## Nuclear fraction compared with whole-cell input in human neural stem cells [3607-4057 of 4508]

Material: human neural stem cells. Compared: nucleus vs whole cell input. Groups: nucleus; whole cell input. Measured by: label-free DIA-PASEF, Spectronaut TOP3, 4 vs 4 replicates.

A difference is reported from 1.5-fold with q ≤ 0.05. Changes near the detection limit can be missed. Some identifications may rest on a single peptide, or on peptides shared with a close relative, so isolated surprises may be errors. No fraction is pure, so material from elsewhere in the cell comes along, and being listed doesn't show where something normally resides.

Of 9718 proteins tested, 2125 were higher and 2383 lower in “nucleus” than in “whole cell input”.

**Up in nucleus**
Gene name	Name	Fold change
HELZ2	3'-5' exoribonuclease HELZ2	1.8x
EWSR1	RNA-binding protein EWS	1.8x
EML3	Echinoderm microtubule-associated protein-like 3	1.8x
ZSCAN2	Zinc finger and SCAN domain-containing protein 2	1.8x
ZNF112	Zinc finger protein 112	1.8x
POLR2B	DNA-directed RNA polymerase II subunit RPB2	1.8x
MCM9	DNA helicase MCM9	1.8x
TRIM33	E3 ubiquitin-protein ligase TRIM33	1.8x
NFRKB	Nuclear factor related to kappa-B-binding protein	1.8x
SUPT7L	STAGA complex 65 subunit gamma	1.8x
LSR	Lipolysis-stimulated lipoprotein receptor	1.8x
RERE	Arginine-glutamic acid dipeptide repeats protein	1.8x
TARDBP	TAR DNA-binding protein 43	1.8x
ABCC4	ATP-binding cassette sub-family C member 4	1.8x
FGFR3	Fibroblast growth factor receptor 3	1.8x
ZNF207	BUB3-interacting and GLEBS motif-containing protein ZNF207	1.8x
CD47	Leukocyte surface antigen CD47	1.7x
SAC3D1	SAC3 domain-containing protein 1	1.7x
MYO1C	Unconventional myosin-Ic	1.7x
TMBIM6	Bax inhibitor 1	1.7x
TULP3	Tubby-related protein 3	1.7x
DTNB	Dystrobrevin beta	1.7x
ZCCHC7	Zinc finger CCHC domain-containing protein 7	1.7x
AIRIM	AFG2-interacting ribosome maturation factor	1.7x
ERCC4	DNA repair endonuclease XPF	1.7x
UTP20	Small subunit processome component 20 homolog	1.7x
PARVB	Beta-parvin	1.7x
ZFP91	E3 ubiquitin-protein ligase ZFP91	1.7x
PRKRIP1	PRKR-interacting protein 1	1.7x
MSI1	RNA-binding protein Musashi homolog 1	1.7x
CHP1	Calcineurin B homologous protein 1	1.7x
NSUN5	28S rRNA (cytosine-C(5))-methyltransferase	1.7x
DPY19L4	Probable C-mannosyltransferase DPY19L4	1.7x
CD2BP2	CD2 antigen cytoplasmic tail-binding protein 2	1.7x
PHF19	PHD finger protein 19	1.7x
NRDE2	Nuclear exosome regulator NRDE2	1.7x
TERF2IP	Telomeric repeat-binding factor 2-interacting protein 1	1.7x
NECTIN2	Nectin-2	1.7x
ZC4H2	Zinc finger C4H2 domain-containing protein	1.7x
ZSWIM3	Zinc finger SWIM domain-containing protein 3	1.7x
ALG3	Dol-P-Man:Man(5)GlcNAc(2)-PP-Dol alpha-1,3-mannosyltransferase	1.7x
RTRAF	RNA transcription, translation and transport factor protein	1.7x
ZNF451	E3 SUMO-protein ligase ZNF451	1.7x
KPNA2	Importin subunit alpha-1	1.7x
N4BP2L2	NEDD4-binding protein 2-like 2	1.7x
ZNF195	Zinc finger protein 195	1.7x
KMT2E	Inactive histone-lysine N-methyltransferase 2E	1.7x
CIT	Citron Rho-interacting kinase	1.7x
ATP1A1	Sodium/potassium-transporting ATPase subunit alpha-1	1.7x
POTEKP	Putative beta-actin-like protein 3	1.7x
UTP14C	U3 small nucleolar RNA-associated protein 14 homolog C	1.7x
UBE3C	Ubiquitin-protein ligase E3C	1.7x
EIF2S3	Eukaryotic translation initiation factor 2 subunit 3	1.7x
SINHCAF	SIN3-HDAC complex-associated factor	1.7x
DDX41	Probable ATP-dependent RNA helicase DDX41	1.7x
NUP160	Nuclear pore complex protein Nup160	1.7x
SCAND3	SCAN domain-containing protein 3	1.7x
TENM3	Teneurin-3	1.7x
CTNNA2	Catenin alpha-2	1.7x
BRSK1	Serine/threonine-protein kinase BRSK1	1.7x
FAM120B	Constitutive coactivator of peroxisome proliferator-activated receptor gamma	1.7x
ARL15	ADP-ribosylation factor-like protein 15	1.7x
SCAI	Protein SCAI	1.7x
TNRC18	Trinucleotide repeat-containing gene 18 protein	1.7x
CDT1	DNA replication factor Cdt1	1.7x
ZNF830	Zinc finger protein 830	1.7x
COL4A5	Collagen alpha-5(IV) chain	1.7x
E2F4	Transcription factor E2F4	1.7x
SF3B2	Splicing factor 3B subunit 2	1.7x
KIF21B	Kinesin-like protein KIF21B	1.7x
RFC3	Replication factor C subunit 3	1.7x
H1-2	Histone H1.2	1.7x
CADM1	Cell adhesion molecule 1	1.7x
SSBP2	Single-stranded DNA-binding protein 2	1.7x
TRPT1	tRNA 2'-phosphotransferase 1	1.7x
LSM3	U6 snRNA-associated Sm-like protein LSm3	1.7x
SLC12A6	Solute carrier family 12 member 6	1.7x
ADGRA3	Adhesion G protein-coupled receptor A3	1.7x
GTF2H5	General transcription factor IIH subunit 5	1.7x
SLFN5	Schlafen family member 5	1.7x
FAM76A	Protein FAM76A	1.7x
EXOSC5	Exosome complex component RRP46	1.7x
MTFR2	Mitochondrial fission regulator 2	1.7x
TMEFF1	Tomoregulin-1	1.7x
PHF21A	PHD finger protein 21A	1.7x
CMTM3	CKLF-like MARVEL transmembrane domain-containing protein 3	1.7x
ZFAT	Zinc finger protein ZFAT	1.7x
RBM10	RNA-binding protein 10	1.7x
RTTN	Rotatin	1.7x
SLC2A1	Solute carrier family 2, facilitated glucose transporter member 1	1.7x
TCEA2	Transcription elongation factor A protein 2	1.7x
ZNF184	Zinc finger protein 184	1.7x
CWF19L2	CWF19-like protein 2	1.7x
RRP7A	Ribosomal RNA-processing protein 7 homolog A	1.7x
FXYD6	FXYD domain-containing ion transport regulator 6	1.7x
NOP16	Nucleolar protein 16	1.7x
CCNC	Cyclin-C	1.7x
POLR1B	DNA-directed RNA polymerase I subunit RPA2	1.7x
TBP	TATA-box-binding protein	1.7x
CHID1	Chitinase domain-containing protein 1	1.7x
TASP1	Threonine aspartase 1	1.7x
MAPKBP1	Mitogen-activated protein kinase-binding protein 1	1.7x
MIS18A	Protein Mis18-alpha	1.7x
NOL6	Nucleolar protein 6	1.7x
SAP30	Histone deacetylase complex subunit SAP30	1.7x
PCBP2	Poly(rC)-binding protein 2	1.7x
TNKS	Poly [ADP-ribose] polymerase tankyrase-1	1.7x
CD59	CD59 glycoprotein	1.7x
PAF1	RNA polymerase II-associated factor 1 homolog	1.7x
SLC39A14	Metal cation symporter ZIP14	1.7x
DDX52	Probable ATP-dependent RNA helicase DDX52	1.7x
TMEM63B	Mechanosensitive cation channel TMEM63B	1.7x
ADAM10	Disintegrin and metalloproteinase domain-containing protein 10	1.7x
DECR2	Peroxisomal 2,4-dienoyl-CoA reductase [(3E)-enoyl-CoA-producing]	1.7x
WDR82	WD repeat-containing protein 82	1.7x
PATZ1	POZ-, AT hook-, and zinc finger-containing protein 1	1.7x
PROM1	Prominin-1	1.7x
FOLR1	Folate receptor alpha	1.7x
LYAR	Cell growth-regulating nucleolar protein	1.7x
ARRDC1	Arrestin domain-containing protein 1	1.7x
SH3BP4	SH3 domain-binding protein 4	1.7x
ZBTB8A	Zinc finger and BTB domain-containing protein 8A	1.7x
PAWR	PRKC apoptosis WT1 regulator protein	1.7x
CCNA2	Cyclin-A2	1.7x
ZNF496	Zinc finger protein 496	1.7x
MXI1	Max-interacting protein 1	1.7x
SNAP23	Synaptosomal-associated protein 23	1.7x
EXT2	Exostosin-2	1.7x
DNAJA3	DnaJ homolog subfamily A member 3, mitochondrial	1.7x
ALPL	Alkaline phosphatase, tissue-nonspecific isozyme	1.7x
RSRC2	Arginine/serine-rich coiled-coil protein 2	1.7x
PODN	Podocan	1.7x
RAB24	Ras-related protein Rab-24	1.7x
ADAM22	Disintegrin and metalloproteinase domain-containing protein 22	1.7x
NUP155	Nuclear pore complex protein Nup155	1.7x
SMIM1	Small integral membrane protein 1	1.7x
ZMAT2	Zinc finger matrin-type protein 2	1.7x
RBM4B	RNA-binding protein 4B	1.7x
PROSER1	Proline and serine-rich protein 1	1.7x
SPTY2D1	Protein SPT2 homolog	1.7x
NUMBL	Numb-like protein	1.7x
PLPP1	Phospholipid phosphatase 1	1.7x
VANGL1	Vang-like protein 1	1.7x
EFNA2	Ephrin-A2	1.7x
ASPH	Aspartyl/asparaginyl beta-hydroxylase	1.7x
NOP9	Nucleolar protein 9	1.7x
GTF2H4	General transcription factor IIH subunit 4	1.7x
MCM8	DNA helicase MCM8	1.7x
DCBLD1	Discoidin, CUB and LCCL domain-containing protein 1	1.7x
NYNRIN	Protein NYNRIN	1.7x
SF3B1	Splicing factor 3B subunit 1	1.7x
ELAVL2	ELAV-like protein 2	1.7x
RFTN2	Raftlin-2	1.7x
NPTN	Neuroplastin	1.7x
CCT3	T-complex protein 1 subunit gamma	1.7x
SLC3A2	Amino acid transporter heavy chain SLC3A2	1.7x
ATP1B1	Sodium/potassium-transporting ATPase subunit beta-1	1.7x
SHISAL2B	Protein shisa-like-2B	1.7x
UGT8	2-hydroxyacylsphingosine 1-beta-galactosyltransferase	1.7x
RBM23	Probable RNA-binding protein 23	1.7x
TRIM13	E3 ubiquitin-protein ligase TRIM13	1.7x
HEG1	Protein HEG homolog 1	1.7x
POLR3E	DNA-directed RNA polymerase III subunit RPC5	1.7x
ERLEC1	Endoplasmic reticulum lectin 1	1.7x
RTF1	RNA polymerase-associated protein RTF1 homolog	1.7x
KDM4A	Lysine-specific demethylase 4A	1.7x
BORCS5	BLOC-1-related complex subunit 5	1.7x
FAM98B	Protein FAM98B	1.7x
ZNF567	Zinc finger protein 567	1.7x
SHROOM2	Protein Shroom2	1.7x
SNRNP27	U4/U6.U5 small nuclear ribonucleoprotein 27 kDa protein	1.7x
ITGA5	Integrin alpha-5	1.6x
WDR25	WD repeat-containing protein 25	1.6x
LSAMP	Limbic system-associated membrane protein	1.6x
HNRNPA1L2	Heterogeneous nuclear ribonucleoprotein A1-like 2	1.6x
SENP7	Sentrin-specific protease 7	1.6x
MSH6	DNA mismatch repair protein Msh6	1.6x
TMEM132A	Transmembrane protein 132A	1.6x
ACTG1	Actin, cytoplasmic 2	1.6x
RALGAPA2	Ral GTPase-activating protein subunit alpha-2	1.6x
GFRA2	GDNF family receptor alpha-2	1.6x
EPHB3	Ephrin type-B receptor 3	1.6x
CHD9	Chromodomain-helicase-DNA-binding protein 9	1.6x
SETD1A	Histone-lysine N-methyltransferase SETD1A	1.6x
GMCL1	Germ cell-less protein-like 1	1.6x
CMTM7	CKLF-like MARVEL transmembrane domain-containing protein 7	1.6x
EIF1B	Eukaryotic translation initiation factor 1b	1.6x
NEIL3	Endonuclease 8-like 3	1.6x
DDB1	DNA damage-binding protein 1	1.6x
MYO6	Unconventional myosin-VI	1.6x
CENPU	Centromere protein U	1.6x
GYPC	Glycophorin-C	1.6x
WDR55	WD repeat-containing protein 55	1.6x
HES4	Transcription factor HES-4	1.6x
METTL14	N(6)-adenosine-methyltransferase non-catalytic subunit METTL14	1.6x
LIPG	Endothelial lipase	1.6x
CELF3	CUGBP Elav-like family member 3	1.6x
CNNM2	Metal transporter CNNM2	1.6x
ZNF613	Zinc finger protein 613	1.6x
ATP6AP1	V-type proton ATPase subunit S1	1.6x
FBXO5	F-box only protein 5	1.6x
PCDHGB4	Protocadherin gamma-B4	1.6x
ABT1	Activator of basal transcription 1	1.6x
ADGRL2	Adhesion G protein-coupled receptor L2	1.6x
ZHX2	Zinc fingers and homeoboxes protein 2	1.6x
EXOSC10	Exosome complex component 10	1.6x
CINP	Cyclin-dependent kinase 2-interacting protein	1.6x
ULBP3	UL16-binding protein 3	1.6x
KCNAB2	Voltage-gated potassium channel subunit beta-2	1.6x
ARL13B	ADP-ribosylation factor-like protein 13B	1.6x
POLR2G	DNA-directed RNA polymerase II subunit RPB7	1.6x
CDC20	Cell division cycle protein 20 homolog	1.6x
KRIT1	Krev interaction trapped protein 1	1.6x
MPZL1	Myelin protein zero-like protein 1	1.6x
CCDC47	PAT complex subunit CCDC47	1.6x
LIPT1	Lipoyl amidotransferase LIPT1, mitochondrial	1.6x
PGRMC2	Membrane-associated progesterone receptor component 2	1.6x
ZNF322	Zinc finger protein 322	1.6x
L1RE1	LINE-1 retrotransposable element ORF1 protein	1.6x
TPCN1	Two pore channel protein 1	1.6x
FLOT1	Flotillin-1	1.6x
NUP205	Nuclear pore complex protein Nup205	1.6x
GPBP1	Vasculin	1.6x
ZMYM6	Zinc finger MYM-type protein 6	1.6x
HNRNPUL1	Heterogeneous nuclear ribonucleoprotein U-like protein 1	1.6x
TYRO3	Tyrosine-protein kinase receptor TYRO3	1.6x

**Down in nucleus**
Gene	Name	Fold change
TECPR2	Tectonin beta-propeller repeat-containing protein 2	1.9x
TUT1	Speckle targeted PIP5K1A-regulated poly(A) polymerase	1.9x
RWDD4	RWD domain-containing protein 4	1.9x
VPS18	Vacuolar protein sorting-associated protein 18 homolog	1.9x
DMXL2	DmX-like protein 2	1.9x
MAVS	Mitochondrial antiviral-signaling protein	1.9x
ACSS3	Acyl-CoA synthetase short-chain family member 3, mitochondrial	1.9x
ATAD3A	ATPase family AAA domain-containing protein 3A	1.9x
PEX5	Peroxisomal targeting signal 1 receptor	1.9x
NFX1	Transcriptional repressor NF-X1	1.9x
CCNDBP1	Cyclin-D1-binding protein 1	1.8x
FBXO21	F-box only protein 21	1.8x
RANBP1	Ran-specific GTPase-activating protein	1.8x
VPS4B	Vacuolar protein sorting-associated protein 4B	1.8x
TBCC	Tubulin-specific chaperone C	1.8x
ACOX1	Peroxisomal acyl-coenzyme A oxidase 1	1.8x
RPL21	Large ribosomal subunit protein eL21	1.8x
PDIA3	Protein disulfide-isomerase A3	1.8x
B3GLCT	Beta-1,3-glucosyltransferase	1.8x
ZFYVE1	Zinc finger FYVE domain-containing protein 1	1.8x
SNX13	Sorting nexin-13	1.8x
EIF2AK4	eIF-2-alpha kinase GCN2	1.8x
SLC25A14	Brain mitochondrial carrier protein 1	1.8x
GOLGB1	Golgin subfamily B member 1	1.8x
ATP5ME	ATP synthase F(0) complex subunit e, mitochondrial	1.8x
CNOT1	CCR4-NOT transcription complex subunit 1	1.8x
RPL36A	Large ribosomal subunit protein eL42	1.8x
METTL2A	tRNA N(3)-cytidine methyltransferase METTL2A	1.8x
OSBPL2	Oxysterol-binding protein-related protein 2	1.8x
FAM89B	Leucine repeat adapter protein 25	1.8x
PSMD8	26S proteasome non-ATPase regulatory subunit 8	1.8x
SNX12	Sorting nexin-12	1.8x
STK33	Serine/threonine-protein kinase 33	1.8x
MT-CO1	Cytochrome c oxidase subunit 1	1.8x
RAVER2	Ribonucleoprotein PTB-binding 2	1.8x
GOLIM4	Golgi integral membrane protein 4	1.8x
LZTFL1	Leucine zipper transcription factor-like protein 1	1.8x
DYNLRB1	Dynein light chain roadblock-type 1	1.8x
AIFM1	Apoptosis-inducing factor 1, mitochondrial	1.8x
WIPF2	WAS/WASL-interacting protein family member 2	1.8x
PEG10	Retrotransposon-derived protein PEG10	1.8x
TRIM32	E3 ubiquitin-protein ligase TRIM32	1.8x
FAM136A	Protein FAM136A	1.8x
CCDC180	Coiled-coil domain-containing protein 180	1.8x
RNF31	E3 ubiquitin-protein ligase RNF31	1.8x
TOB2	Protein Tob2	1.8x
RAD1	Cell cycle checkpoint protein RAD1	1.8x
EIF2B3	Translation initiation factor eIF2B subunit gamma	1.8x
DMD	Dystrophin	1.8x
UQCRC1	Cytochrome b-c1 complex subunit 1, mitochondrial	1.8x
ATP6V1G1	V-type proton ATPase subunit G 1	1.8x
PAIP2B	Polyadenylate-binding protein-interacting protein 2B	1.8x
HDAC4	Histone deacetylase 4	1.8x
ATP6V1C1	V-type proton ATPase subunit C 1	1.8x
SMUG1	Single-strand selective monofunctional uracil DNA glycosylase	1.8x
AKAP9	A-kinase anchor protein 9	1.8x
ROMO1	Reactive oxygen species modulator 1	1.8x
FUT11	GDP-fucose protein O-fucosyltransferase 4	1.8x
N4BP2	NEDD4-binding protein 2	1.8x
MRPS18B	Small ribosomal subunit protein mS40	1.8x
SMAP2	Stromal membrane-associated protein 2	1.8x
CTTNBP2NL	CTTNBP2 N-terminal-like protein	1.8x
RARS2	Probable arginine--tRNA ligase, mitochondrial	1.8x
DENND10	DENN domain-containing protein 10	1.8x
SRA1	Steroid receptor RNA activator 1	1.8x
PYM1	Partner of Y14 and mago	1.8x
ARL6IP1	ADP-ribosylation factor-like protein 6-interacting protein 1	1.8x
DPH7	Diphthine methyltransferase	1.8x
CNOT4	CCR4-NOT transcription complex subunit 4	1.8x
STRN3	Striatin-3	1.8x
PDZD8	PDZ domain-containing protein 8	1.8x
ARHGEF10L	Rho guanine nucleotide exchange factor 10-like protein	1.8x
SNX17	Sorting nexin-17	1.8x
NDRG4	Protein NDRG4	1.8x
MOCS1	Molybdenum cofactor biosynthesis protein 1	1.8x
BAX	Apoptosis regulator BAX	1.8x
ZCCHC3	Zinc finger CCHC domain-containing protein 3	1.8x
PTPN9	Tyrosine-protein phosphatase non-receptor type 9	1.8x
ATP6V1A	V-type proton ATPase catalytic subunit A	1.8x
OSBPL11	Oxysterol-binding protein-related protein 11	1.8x
RPL32	Large ribosomal subunit protein eL32	1.8x
PDCD6IP	Programmed cell death 6-interacting protein	1.8x
MED20	Mediator of RNA polymerase II transcription subunit 20	1.8x
WDR54	WD repeat-containing protein 54	1.8x
PPP2R2A	Serine/threonine-protein phosphatase 2A 55 kDa regulatory subunit B alpha isoform	1.8x
LSM12	Protein LSM12	1.8x
GSPT2	Eukaryotic peptide chain release factor GTP-binding subunit ERF3B	1.8x
RPS9	Small ribosomal subunit protein uS4	1.8x
YTHDF1	YTH domain-containing family protein 1	1.8x
SAAL1	Protein SAAL1	1.8x
COQ3	Ubiquinone biosynthesis O-methyltransferase, mitochondrial	1.8x
RPL35A	Large ribosomal subunit protein eL33	1.8x
MRPL55	Large ribosomal subunit protein mL55	1.8x
GIT2	ARF GTPase-activating protein GIT2	1.8x
GNB1L	Guanine nucleotide-binding protein subunit beta-like protein 1	1.8x
CHTF18	Chromosome transmission fidelity protein 18 homolog	1.8x
COX7C	Cytochrome c oxidase subunit 7C, mitochondrial	1.8x
RPL37	Large ribosomal subunit protein eL37	1.8x
P4HA1	Prolyl 4-hydroxylase subunit alpha-1	1.8x
CCDC8	Coiled-coil domain-containing protein 8	1.8x
MRPL21	Large ribosomal subunit protein bL21m	1.8x
ZC2HC1A	Zinc finger C2HC domain-containing protein 1A	1.8x
EDRF1	Erythroid differentiation-related factor 1	1.8x
RPL37A	Large ribosomal subunit protein eL43	1.8x
SIK2	Serine/threonine-protein kinase SIK2	1.8x
UFC1	Ubiquitin-fold modifier-conjugating enzyme 1	1.8x
VPS4A	Vacuolar protein sorting-associated protein 4A	1.8x
BCAP29	B-cell receptor-associated protein 29	1.8x
UQCC4	Ubiquinol-cytochrome c reductase complex assembly factor 4	1.8x
COMMD7	COMM domain-containing protein 7	1.8x
TRMT6	tRNA (adenine(58)-N(1))-methyltransferase non-catalytic subunit TRM6	1.8x
POLD2	DNA polymerase delta subunit 2	1.8x
FHIP2A	FHF complex subunit HOOK interacting protein 2A	1.8x
DTWD1	tRNA-uridine aminocarboxypropyltransferase 1	1.8x
RPS20	Small ribosomal subunit protein uS10	1.8x
HSDL1	Inactive hydroxysteroid dehydrogenase-like protein 1	1.8x
EBAG9	Receptor-binding cancer antigen expressed on SiSo cells	1.8x
MRPS10	Small ribosomal subunit protein uS10m	1.8x
KCNK10	Potassium channel subfamily K member 10	1.8x
GIT1	ARF GTPase-activating protein GIT1	1.8x
ROGDI	Protein rogdi homolog	1.8x
UBR2	E3 ubiquitin-protein ligase UBR2	1.8x
VPS36	Vacuolar protein-sorting-associated protein 36	1.8x
CHDH	Choline dehydrogenase, mitochondrial	1.8x
ADO	2-aminoethanethiol dioxygenase	1.8x
TRAPPC1	Trafficking protein particle complex subunit 1	1.8x
ATXN7L3B	Ataxin-7-like protein 3B	1.8x
ATG13	Autophagy-related protein 13	1.8x
MRPS35	Small ribosomal subunit protein mS35	1.8x
MRPS12	Small ribosomal subunit protein uS12m	1.8x
STAT2	Signal transducer and activator of transcription 2	1.8x
SH3KBP1	SH3 domain-containing kinase-binding protein 1	1.8x
RTEL1	Regulator of telomere elongation helicase 1	1.8x
NDUFA7	NADH dehydrogenase [ubiquinone] 1 alpha subcomplex subunit 7	1.8x
TBC1D7	TBC1 domain family member 7	1.8x
GOLGA1	Golgin subfamily A member 1	1.8x
ZDHHC13	Palmitoyltransferase ZDHHC13	1.8x
HIGD1A	HIG1 domain family member 1A, mitochondrial	1.8x
TMEM160	Transmembrane protein 160	1.8x
TMEM256	Transmembrane protein 256	1.8x
TRAPPC2L	Trafficking protein particle complex subunit 2-like protein	1.8x
CSK	Tyrosine-protein kinase CSK	1.8x
PCYOX1L	Prenylcysteine oxidase 1-like	1.8x
UGGT1	UDP-glucose:glycoprotein glucosyltransferase 1	1.8x
APBB1	Amyloid beta precursor protein binding family B member 1	1.8x
RCBTB2	RCC1 and BTB domain-containing protein 2	1.8x
SLC35E3	Solute carrier family 35 member E3	1.8x
KIF1B	Kinesin-like protein KIF1B	1.8x
ESPL1	Separin	1.8x
DLD	Dihydrolipoyl dehydrogenase, mitochondrial	1.8x
MAN1B1	Endoplasmic reticulum mannosyl-oligosaccharide 1,2-alpha-mannosidase	1.8x
NDUFB9	NADH dehydrogenase [ubiquinone] 1 beta subcomplex subunit 9	1.8x
MARCKS	Myristoylated alanine-rich C-kinase substrate	1.8x
RAB34	Ras-related protein Rab-34	1.8x
AHNAK	Neuroblast differentiation-associated protein AHNAK	1.8x
COL6A1	Collagen alpha-1(VI) chain	1.8x
BCAP31	B-cell receptor-associated protein 31	1.8x
HTATSF1	17S U2 SnRNP complex component HTATSF1	1.8x
R3HCC1L	Coiled-coil domain-containing protein R3HCC1L	1.8x
STAT3	Signal transducer and activator of transcription 3	1.8x
ABITRAM	Protein Abitram	1.8x
P4HA2	Prolyl 4-hydroxylase subunit alpha-2	1.7x
HS1BP3	HCLS1-binding protein 3	1.7x
TMEM70	Transmembrane protein 70, mitochondrial	1.7x
ANP32B	Acidic leucine-rich nuclear phosphoprotein 32 family member B	1.7x
SLIRP	SRA stem-loop-interacting RNA-binding protein, mitochondrial	1.7x
STAM	Signal transducing adapter molecule 1	1.7x
TRDMT1	tRNA (cytosine(38)-C(5))-methyltransferase	1.7x
GPS1	COP9 signalosome complex subunit 1	1.7x
PPP2R3B	Serine/threonine-protein phosphatase 2A regulatory subunit B'' subunit beta	1.7x
AAK1	AP2-associated protein kinase 1	1.7x
ARIH1	E3 ubiquitin-protein ligase ARIH1	1.7x
SLC25A21	Mitochondrial 2-oxodicarboxylate carrier	1.7x
MINDY3	Ubiquitin carboxyl-terminal hydrolase MINDY-3	1.7x
ALKBH4	Alpha-ketoglutarate-dependent dioxygenase alkB homolog 4	1.7x
MPI	Mannose-6-phosphate isomerase	1.7x
ATG16L1	Autophagy-related protein 16-1	1.7x
RAPH1	Ras-associated and pleckstrin homology domains-containing protein 1	1.7x
BOD1	Biorientation of chromosomes in cell division protein 1	1.7x
IPO5	Importin-5	1.7x
MRPS26	Small ribosomal subunit protein mS26	1.7x
REPS1	RalBP1-associated Eps domain-containing protein 1	1.7x
TSPAN3	Tetraspanin-3	1.7x
RBX1	E3 ubiquitin-protein ligase RBX1	1.7x
LATS1	Serine/threonine-protein kinase LATS1	1.7x
SCRN3	Secernin-3	1.7x
GIGYF2	GRB10-interacting GYF protein 2	1.7x
RTL8C	Retrotransposon Gag-like protein 8C	1.7x
DEPDC5	GATOR1 complex protein DEPDC5	1.7x
GSTM2	Glutathione S-transferase Mu 2	1.7x
ZMIZ1	Zinc finger MIZ domain-containing protein 1	1.7x
ACSL4	Long-chain-fatty-acid--CoA ligase 4	1.7x
BIN1	Myc box-dependent-interacting protein 1	1.7x
MAIP1	m-AAA protease-interacting protein 1, mitochondrial	1.7x
RPS16	Small ribosomal subunit protein uS9	1.7x
PTK2	Focal adhesion kinase 1	1.7x
DIS3L2	DIS3-like exonuclease 2	1.7x
STARD7	StAR-related lipid transfer protein 7, mitochondrial	1.7x
NGLY1	Peptide-N(4)-(N-acetyl-beta-glucosaminyl)asparagine amidase	1.7x
MRPS18C	Small ribosomal subunit protein bS18m	1.7x
RTN4IP1	NAD(P)H oxidoreductase RTN4IP1, mitochondrial	1.7x
ZNF436	Zinc finger protein 436	1.7x
ERAL1	GTPase Era, mitochondrial	1.7x
EHD3	EH domain-containing protein 3	1.7x
AGFG1	Arf-GAP domain and FG repeat-containing protein 1	1.7x
N4BP3	NEDD4-binding protein 3	1.7x
SEC16A	Protein transport protein Sec16A	1.7x
HSPBP1	Hsp70-binding protein 1	1.7x
PAN2	PAN2-PAN3 deadenylation complex catalytic subunit PAN2	1.7x
PSEN2	Presenilin-2	1.7x
DENND1A	DENN domain-containing protein 1A	1.7x
BLOC1S6	Biogenesis of lysosome-related organelles complex 1 subunit 6	1.7x
GALNT7	N-acetylgalactosaminyltransferase 7	1.7x
GUCY1B1	Guanylate cyclase soluble subunit beta-1	1.7x
PPP3R1	Calcineurin subunit B type 1	1.7x
LSM1	U6 snRNA-associated Sm-like protein LSm1	1.7x
HERC4	Probable E3 ubiquitin-protein ligase HERC4	1.7x
CNOT7	CCR4-NOT transcription complex subunit 7	1.7x
GHITM	Growth hormone-inducible transmembrane protein	1.7x
AP5M1	AP-5 complex subunit mu-1	1.7x
SEC24B	Protein transport protein Sec24B	1.7x
CAPN7	Calpain-7	1.7x
LARP4B	La-related protein 4B	1.7x
RPSA	Small ribosomal subunit protein uS2	1.7x
RPS3	Small ribosomal subunit protein uS3	1.7x